OSJNBa0075A22.22 (Beta-1,3-glucanase), Oryza sativa

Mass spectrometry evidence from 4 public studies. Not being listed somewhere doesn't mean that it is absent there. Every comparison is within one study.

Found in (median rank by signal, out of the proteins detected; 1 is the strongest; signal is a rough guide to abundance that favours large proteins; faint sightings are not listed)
  leaf  no. 3300 of 7800 (3 studies, 2500 to 3800)
  seedling  no. 2700 of 4200 (1 study)
  seed  no. 3700 of 6000 (1 study)

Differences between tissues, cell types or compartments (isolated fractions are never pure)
  seed vs leaf, in Oryza sativa: 1.9x lower (n=3)